**Homo sapiens NDUFS3, NADH dehydrogenase [ubiquinone] iron-sulfur protein 3, mitochondrial (entries 1 to 281 of 1125)**

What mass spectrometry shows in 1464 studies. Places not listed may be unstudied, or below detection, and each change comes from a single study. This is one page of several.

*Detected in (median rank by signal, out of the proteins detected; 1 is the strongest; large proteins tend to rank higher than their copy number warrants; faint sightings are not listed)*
left ventricle myocardium | rank 53 of 2700 (3 studies, 31 to 160)
left ventricle | rank 150 of 5000 (5 studies, 100 to 190)
OV231 cells | rank 180 of 7200 (1 study)
right atrial appendage | rank 140 of 3900 (1 study)
myocardium | rank 130 of 2800 (1 study)
Flp-In T-REx 293 cells | rank 240 of 8300 (1 study)
heart left ventricle | rank 150 of 3100 (5 studies, 100 to 330)
CA1 region of hippocampus | rank 200 of 5300 (1 study)
entorhinal cortex | rank 200 of 4800 (1 study)
right ventricle myocardium | rank 150 of 2600 (1 study)
sensorimotor cortex | rank 160 of 3200 (1 study)
jejunal enterocytes | rank 230 of 6200 (1 study)
HBLAK cells | rank 140 of 2400 (1 study)
left atrium | rank 220 of 5300 (1 study)
soleus muscle | rank 210 of 4700 (2 studies, 120 to 300)
interventricular septum | rank 230 of 5400 (1 study)
occipital artery | rank 210 of 4200 (1 study)
Purkinje cells | rank 190 of 3400 (1 study)
perirhinal cortex | rank 240 of 4900 (1 study)
jejunal mucosa | rank 280 of 6400 (1 study)
type 2 skeletal muscle fibers | rank 150 of 1900 (1 study)
patient-derived tumoroids | rank 290 of 6600 (1 study)
temporal cortex | rank 250 of 4800 (2 studies)
heart | rank 180 of 2400 (6 studies, 100 to 280)
middle temporal gyrus | rank 210 of 3200 (1 study)
type 1 skeletal muscle fibers | rank 160 of 1900 (1 study)
right atrium | rank 280 of 5200 (2 studies, 200 to 350)
bile duct | rank 260 of 4600 (1 study)
parietal cortex | rank 230 of 3700 (1 study)
PEO1 cells | rank 310 of 6300 (1 study)
BT12 cells | rank 190 of 2400 (1 study)
occipital cortex | rank 250 of 3800 (1 study)
VM-Cub-1 cells | rank 200 of 2400 (1 study)
temporal artery | rank 270 of 4200 (1 study)
prostate tumor orthograft (Homo sapiens with Mus musculus) | rank 230 of 3000 (1 study)
kidney tubules | rank 300 of 5000 (1 study)
dentate gyrus | rank 300 of 4900 (1 study)
hippocampal graft (Homo sapiens with Mus musculus) | rank 420 of 7600 (1 study)
skeletal muscle fibers | rank 220 of 2200 (7 studies, 100 to 380)
RT-112 cells | rank 250 of 2600 (1 study)
kidney cortex | rank 340 of 4600 (2 studies, 280 to 400)
kidney tubulointerstitium | rank 420 of 6800 (1 study)
substantia nigra | rank 290 of 3200 (4 studies, 220 to 460)
jejunal enteroids | rank 420 of 6700 (1 study)
valve interstitial cells | rank 460 of 7600 (1 study)
prefrontal cortex | rank 370 of 5000 (2 studies, 330 to 420)
Merkel cell carcinoma xenograft tumor (Homo sapiens with Mus musculus) | rank 550 of 11000 (1 study)
kidney | rank 280 of 2700 (10 studies, middle half 260 to 520)
brainstem | rank 340 of 4000 (1 study)
motor cortex | rank 300 of 3000 (1 study)
brain | rank 380 of 4700 (5 studies, 240 to 610)
SW1710 cells | rank 290 of 2500 (1 study)
iPSC-derived cardioids | rank 390 of 4600 (1 study)
skin tumor | rank 480 of 6500 (1 study)
premotor cortex | rank 360 of 3700 (1 study)
skeletal muscle | rank 280 of 2100 (17 studies, middle half 210 to 350)
temporal lobe | rank 370 of 3800 (1 study)
cardiac organoids | rank 440 of 5200 (2 studies, 430 to 450)
PSN1 cells | rank 580 of 8900 (1 study)
pancreatic cancer cells | rank 490 of 6300 (3 studies, 450 to 1000)
CD8+ CAR-T cells | rank 510 of 6400 (1 study)
liver metastasis | rank 540 of 7000 (1 study)
cerebral cortex | rank 450 of 4600 (6 studies, 260 to 1000)
left atrial appendage | rank 320 of 2200 (1 study)
cerebellum | rank 420 of 3700 (5 studies, 310 to 890)
SK-MEL-2 cells | rank 550 of 6600 (1 study)
muscle-tendon tissue | rank 380 of 3000 (1 study)
retina | rank 460 of 4100 (2 studies, 290 to 630)
adrenal gland | rank 570 of 6300 (3 studies, 440 to 680)
mobilized peripheral blood CD34+ cells | rank 660 of 8300 (1 study)
leukemic stem/progenitor cells | rank 650 of 7800 (1 study)
neural stem cells | rank 670 of 8400 (2 studies, 600 to 750)
iPSC-derived cardiomyocytes | rank 510 of 4600 (8 studies, middle half 390 to 830)
anterior lens capsule | rank 560 of 5500 (1 study)
lung adenocarcinoma cells | rank 580 of 5600 (3 studies, 450 to 830)
intermediate monocytes | rank 490 of 4100 (1 study)
medulloblastoma | rank 680 of 7700 (2 studies, 640 to 710)
colon goblet cells | rank 630 of 6800 (1 study)
OV81.2 cells | rank 660 of 7200 (1 study)
rectal cancer | rank 490 of 4000 (1 study)
KYSE-270 cells | rank 710 of 8300 (1 study)
pericytes (Homo sapiens with Severe acute respiratory syndrome coronavirus 2) | rank 640 of 6500 (1 study)
SIG-M5 cells | rank 600 of 5800 (1 study)
prostate cancer cells | rank 670 of 7100 (3 studies, 190 to 800)
pheochromocytoma cells | rank 480 of 3600 (1 study)
WM239A cells | rank 680 of 7200 (1 study)
NCI-H23 cells | rank 600 of 5400 (2 studies, 580 to 620)
SD-1 cells | rank 620 of 5700 (1 study)
medulloblastoma tumor | rank 740 of 8300 (1 study)
HSC-6 cells | rank 460 of 3200 (1 study)
cultured cancer cells | rank 750 of 8300 (1 study)
AML blasts | rank 620 of 5800 (2 studies, 330 to 920)
TT cells | rank 750 of 8100 (1 study)
NCI-H292 cells | rank 380 of 2000 (1 study)
MM6 cells | rank 640 of 5900 (1 study)
HCT-15 cells | rank 640 of 5900 (2 studies, 550 to 740)
pericytes (Homo sapiens with Human immunodeficiency virus 1 with Severe acute respiratory syndrome coronavirus 2) | rank 680 of 6500 (1 study)
NUGC-4 cells | rank 410 of 2300 (1 study)
MEG-01 cells | rank 720 of 7300 (2 studies, 690 to 760)
SW1463 cells | rank 790 of 8600 (1 study)
EOL-1 cells | rank 650 of 5900 (1 study)
amygdala | rank 350 of 1700 (1 study)
PeTa cells | rank 520 of 3700 (1 study)
frontal cortex | rank 510 of 3500 (6 studies, 230 to 1100)
pancreatic ductal adenocarcinoma xenograft (Homo sapiens with Mus musculus) | rank 460 of 2800 (1 study)
Calu-3 cells | rank 750 of 7400 (2 studies, 550 to 950)
iPSC-derived endothelial cells | rank 710 of 6700 (1 study)
T-REx-293 cells | rank 740 of 7100 (2 studies, 460 to 1000)
exocrine pancreas | rank 670 of 5800 (2 studies, 570 to 780)
SKM-1 cells | rank 690 of 6000 (1 study)
CD4+ CAR-T cells | rank 630 of 5100 (1 study)
A375R cells | rank 670 of 5600 (1 study)
iris | rank 470 of 2800 (1 study)
KM12 cells | rank 670 of 5500 (2 studies, 620 to 710)
HEL92.1.7 cells | rank 690 of 5800 (1 study)
cerebellar cortex | rank 350 of 1500 (1 study)
HepAD38 cells | rank 600 of 4400 (1 study)
iPSC-derived cardiac cells | rank 750 of 6800 (1 study)
pancreatic neuroendocrine neoplasm | rank 760 of 7000 (1 study)
Tig120 fibroblasts | rank 540 of 3500 (1 study)
adrenal medulla | rank 450 of 2400 (1 study)
germinal vesicle oocytes | rank 720 of 6000 (1 study)
KCNR cells | rank 860 of 8700 (1 study)
HEK293 Flp-In cells | rank 850 of 8400 (1 study)
PLB-985 cells | rank 720 of 5900 (1 study)
induced neurons | rank 710 of 5900 (5 studies, 390 to 1600)
CD4+ T cells | rank 670 of 5200 (4 studies, 210 to 970)
2-cell embryo | rank 730 of 6100 (1 study)
SaOS-2 cells | rank 700 of 5400 (2 studies, 320 to 1100)
hCMEC/D3 cells | rank 700 of 5500 (2 studies, 400 to 1000)
H1299 cells | rank 810 of 7300 (3 studies, 580 to 920)
MM.1S cells | rank 720 of 5600 (8 studies, middle half 530 to 930)
N/TERT-1 keratinocytes | rank 800 of 6900 (1 study)
pericytes | rank 780 of 6500 (1 study)
craniopharyngioma | rank 590 of 3600 (1 study)
primary hepatocytes | rank 680 of 4900 (3 studies, 600 to 770)
ME-1 cells | rank 740 of 5800 (1 study)
tubulointerstitium | rank 350 of 1300 (1 study)
proximal tubular epithelial cells | rank 780 of 6400 (1 study)
brown adipocytes | rank 540 of 3100 (1 study)
gastric cancer cell lines | rank 850 of 7500 (1 study)
OVCAR-3 cells | rank 840 of 7300 (3 studies, 270 to 1400)
OCI-AML3 cells | rank 650 of 4300 (3 studies, 620 to 1400)
RH36 cells | rank 640 of 4300 (1 study)
KM12C cells | rank 810 of 6800 (1 study)
organotypic epidermis | rank 810 of 6700 (1 study)
vertebra bone marrow | rank 730 of 5400 (1 study)
colon cancer cells | rank 780 of 6100 (1 study)
OCI-AML5 cells | rank 760 of 5900 (1 study)
chorionic villi | rank 390 of 1500 (1 study)
QBI-293 cells | rank 830 of 7000 (1 study)
SK-MEL-28 cells | rank 840 of 7000 (2 studies, 660 to 1000)
metastatic tumor | rank 460 of 2100 (1 study)
duodenum | rank 370 of 1300 (2 studies, 300 to 430)
colon | rank 660 of 4300 (9 studies, middle half 570 to 900)
CHLA-266 cells | rank 530 of 2700 (1 study)
MAST109 cells | rank 950 of 8700 (1 study)
stem cell-derived islets | rank 700 of 4700 (1 study)
differentiated neural progenitor cells | rank 790 of 5900 (1 study)
DAOY cells | rank 790 of 5900 (2 studies, 720 to 860)
LUHMES cells | rank 700 of 4700 (2 studies, 590 to 820)
cardiac microtissue | rank 590 of 3300 (1 study)
liver sinusoidal endothelial cells | rank 850 of 6800 (1 study)
A549 cells (Homo sapiens with Influenza A virus) | rank 870 of 7100 (4 studies, 560 to 1700)
cancer cell lines | rank 860 of 6900 (2 studies)
OCI-AML2 cells | rank 750 of 5200 (2 studies, 610 to 890)
peripheral blood AML blasts | rank 770 of 5500 (1 study)
iPS cells | rank 650 of 3800 (4 studies, 400 to 1600)
ChiPS4 cells | rank 650 of 3900 (1 study)
HEK293A cells | rank 700 of 4400 (1 study)
brain parenchyma | rank 250 of 570 (1 study)
A2780 cells | rank 830 of 6100 (4 studies, 500 to 970)
small intestine epithelium | rank 320 of 890 (1 study)
PL-21 cells | rank 800 of 5700 (1 study)
EA.hy926 cells | rank 940 of 7900 (2 studies, 910 to 970)
transplanted colon organoids | rank 730 of 4700 (1 study)
neurons | rank 810 of 5800 (1 study)
adipocytes | rank 650 of 3700 (2 studies, 540 to 770)
skin organoid epidermis | rank 900 of 7100 (1 study)
meninges | rank 560 of 2800 (2 studies, 520 to 610)
RS4;11 cells | rank 820 of 5800 (1 study)
KG-1 cells | rank 840 of 6000 (1 study)
olfactory bulb | rank 600 of 3000 (2 studies, 420 to 780)
KG-1a cells | rank 840 of 6000 (1 study)
pelvis | rank 800 of 5400 (1 study)
KM12SM cells | rank 890 of 6700 (1 study)
NCI-H660 cells | rank 1100 of 9500 (1 study)
dermal lymphatic endothelial cells | rank 740 of 4600 (1 study)
peripheral blood leukemia cells | rank 820 of 5600 (3 studies, 790 to 930)
A549 cells (Homo sapiens with Human adenovirus C serotype 5) | rank 820 of 5600 (1 study)
RD cells | rank 960 of 7700 (2 studies, 840 to 1100)
oocytes | rank 480 of 1900 (1 study)
MKN45 cells | rank 540 of 2400 (1 study)
H441 cells | rank 950 of 7600 (3 studies, 840 to 1100)
U-87 MG cells | rank 790 of 5200 (4 studies, 660 to 1100)
terminal ileum | rank 430 of 1500 (1 study)
A549 cells (Homo sapiens with Influenza B virus) | rank 810 of 5300 (1 study)
SF188 cells | rank 580 of 2800 (1 study)
colon mucosa | rank 680 of 3700 (4 studies, 480 to 850)
vertebra | rank 840 of 5700 (1 study)
hippocampus | rank 720 of 4100 (4 studies, 200 to 920)
pancreatic islets | rank 760 of 4700 (3 studies, 650 to 2300)
astrocytes (Homo sapiens with Human immunodeficiency virus 1 with Severe acute respiratory syndrome coronavirus 2) | rank 840 of 5600 (1 study)
MDA-MB-436 cells | rank 460 of 1600 (1 study)
double-positive cells | rank 860 of 5800 (1 study)
meningioma | rank 450 of 1600 (2 studies)
HepG2 cells | rank 880 of 6000 (20 studies, middle half 640 to 1100)
hepatocytes | rank 680 of 3500 (7 studies, 510 to 1100)
LNCaP AI cells | rank 940 of 6700 (1 study)
proximal colon | rank 450 of 1600 (1 study)
prostate cancer organoids | rank 960 of 7100 (1 study)
chronic lymphocytic leukemia cells | rank 710 of 3800 (3 studies, 490 to 960)
placenta barrier model | rank 960 of 7000 (1 study)
COR-L24 cells | rank 1100 of 8500 (1 study)
intestinal organoid monolayers (Homo sapiens with microbial community) | rank 920 of 6300 (1 study)
thyroid gland | rank 730 of 4000 (3 studies, 480 to 970)
amniotic fluid cells | rank 600 of 2700 (1 study)
Mast97 cells | rank 1100 of 8700 (1 study)
astrocytes (Homo sapiens with Severe acute respiratory syndrome coronavirus 2) | rank 880 of 5600 (1 study)
iPSC-derived dopaminergic neurons | rank 1100 of 8800 (1 study)
pancreatic duct-like organoids | rank 850 of 5200 (2 studies, 800 to 900)
trigeminal ganglion | rank 570 of 2300 (1 study)
UT-7 cells | rank 910 of 5900 (1 study)
lung endothelial cells | rank 1100 of 8500 (1 study)
acute myeloid leukemia cells | rank 780 of 4300 (1 study)
cancer-associated fibroblasts | rank 990 of 6700 (2 studies, 860 to 1100)
HL-60 cells | rank 820 of 4600 (6 studies, 330 to 2200)
bladder cancer cell lines | rank 840 of 4900 (1 study)
ReN-derived astrocytes | rank 580 of 2300 (1 study)
cortical plate | rank 620 of 2600 (1 study)
induced pluripotent stem cells | rank 1000 of 7000 (20 studies, middle half 850 to 1200)
brain microvascular endothelial cells | rank 850 of 4900 (5 studies, 720 to 1100)
Huh7 xenograft tumor (Homo sapiens with Mus musculus) | rank 810 of 4400 (1 study)
Flp-In 293 cells | rank 1100 of 7700 (1 study)
iPSC-derived neuronal cells | rank 1100 of 7600 (1 study)
HEK293T cells | rank 900 of 5200 (47 studies, middle half 690 to 1200)
distal colon | rank 500 of 1600 (1 study)
SK-N-BE(2)-C cells | rank 860 of 4700 (1 study)
Huh7 cells | rank 1100 of 7200 (11 studies, middle half 640 to 1600)
skull | rank 810 of 4200 (2 studies, 780 to 840)
SH-SY5Y cells | rank 1100 of 7100 (15 studies, middle half 860 to 1400)
melanoma | rank 1100 of 7300 (3 studies, 740 to 3600)
naive T cells | rank 930 of 5400 (1 study)
LS180 cells | rank 1300 of 11000 (1 study)
Ewing sarcoma cells | rank 1100 of 7300 (1 study)
MV4-11 cells | rank 1000 of 6300 (6 studies, 540 to 1800)
diffuse intrinsic pontine glioma cells | rank 650 of 2600 (1 study)
MOLM-13 cells | rank 880 of 4800 (4 studies, 530 to 980)
NCI-H2030 cells | rank 950 of 5600 (2 studies, 610 to 1300)
iPSC-derived macrophages | rank 850 of 4500 (4 studies, 530 to 1400)
SCC-25 cells | rank 730 of 3300 (1 study)
blastocyst | rank 970 of 5800 (1 study)
SET-2 cells | rank 980 of 5900 (1 study)
HSMM-C3 cells | rank 820 of 4100 (1 study)
TIG-3 cells | rank 1000 of 6700 (1 study)
brain endothelial cells | rank 1200 of 8500 (1 study)
SU.86.86 cells | rank 1100 of 7900 (1 study)
lung tumor | rank 880 of 4700 (5 studies, 700 to 1300)
colon organoids | rank 950 of 5400 (2 studies, 940 to 950)
SUIT-2.028 cells | rank 540 of 1700 (1 study)
SW620 cells | rank 910 of 5000 (6 studies, 710 to 1800)
aortic smooth muscle cells | rank 930 of 5300 (1 study)
pancreas | rank 870 of 4500 (5 studies, 670 to 1100)
AC16 cells | rank 1000 of 6500 (2 studies, 930 to 1100)
THP-1 cells | rank 860 of 4400 (20 studies, middle half 750 to 1200)
HMy2.C1R cells | rank 1100 of 7700 (1 study)
RPMI-8226 cells | rank 900 of 4900 (3 studies, 710 to 1600)
glioblastoma tumor | rank 730 of 3100 (1 study)
A375 cells | rank 990 of 5800 (15 studies, middle half 870 to 1300)
TEX cells | rank 1100 of 6800 (1 study)
293T cells | rank 960 of 5400 (2 studies, 750 to 1200)
cerebral organoids | rank 960 of 5400 (9 studies, middle half 850 to 1200)
LNCaP cells | rank 920 of 5000 (8 studies, middle half 560 to 1200)
MUTZ-3 cells | rank 850 of 4200 (1 study)
olfactory neuroepithelial cells | rank 710 of 2900 (1 study)
iPSC-derived microglia | rank 910 of 4800 (4 studies, 360 to 1500)
breast | rank 630 of 2300 (6 studies, 320 to 1400)
memory T cells | rank 980 of 5500 (1 study)
induced hepatocytes | rank 1000 of 5900 (1 study)
MelJuSo cells | rank 940 of 5000 (2 studies, 840 to 1000)
microglia | rank 1100 of 7200 (1 study)